== Human HEK293 ALDH7A1-knockout cells: 5 mM N-methyl-arginine versus vehicle ==

HEK293 cells in which ALDH7A1 was disrupted by CRISPR were treated for 20-24 hours with 5 mM N-methyl-arginine or with PBS vehicle, in medium with dialyzed serum. ALDH7A1 converts piperideine-6-carboxylate, through alpha-aminoadipic semialdehyde, to 2-aminoadipate during lysine breakdown, so its loss makes the upstream intermediates build up. N-methyl-arginine is an arginine analogue that competes with lysine and arginine for uptake.

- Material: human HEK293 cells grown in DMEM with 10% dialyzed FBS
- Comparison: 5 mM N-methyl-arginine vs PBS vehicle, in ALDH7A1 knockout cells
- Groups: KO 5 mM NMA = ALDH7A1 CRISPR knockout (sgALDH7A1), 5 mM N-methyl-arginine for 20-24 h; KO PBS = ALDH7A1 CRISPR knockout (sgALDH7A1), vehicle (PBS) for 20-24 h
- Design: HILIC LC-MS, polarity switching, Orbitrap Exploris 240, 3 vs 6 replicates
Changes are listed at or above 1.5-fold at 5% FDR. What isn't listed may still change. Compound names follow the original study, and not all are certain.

Of 177 compounds tested, none was higher and 5 lower in “KO 5 mM NMA” than in “KO PBS”.

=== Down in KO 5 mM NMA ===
- Pipecolic acid  3-fold, 3/3 agree
- Lysine  2.7-fold, 3/3 agree
- Arginine  2-fold, 3/3 agree
- Saccharopine  2-fold, 3/3 agree
- Guanidinoacetic acid  1.9-fold, 3/3 agree

Pipecolate, which accumulates when ALDH7A1 is lost, falls 3-fold, and lysine and saccharopine also fall, as expected if less lysine enters the pathway. Arginine and guanidinoacetate are halved.